LysR family regulatory protein (BCAM1453), Burkholderia cenocepacia

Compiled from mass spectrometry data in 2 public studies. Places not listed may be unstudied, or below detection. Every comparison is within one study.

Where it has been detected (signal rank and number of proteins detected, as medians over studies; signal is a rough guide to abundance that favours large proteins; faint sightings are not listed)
• cultured cells | rank 1700 of 3200 (2 studies, 1600 to 1900)

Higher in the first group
• Burkholderia cenocepacia K56-2 whole cells grown in LB; pglL deletion vs wild type: 2.3x (n=5)
• Burkholderia cenocepacia K56-2 whole cells grown in LB; OGC deletion vs wild type: 2.5x (n=5)
• Burkholderia cenocepacia K56-2 whole cells grown in LB; pglL and OGC double deletion vs wild type: 2.7x (n=5)
• Burkholderia cenocepacia K56-2 cells; pglL deletion vs wild type: 2.7x (n=4)
• Burkholderia cenocepacia K56-2 cells; BCAM0505 deletion vs wild type: 2x (n=4)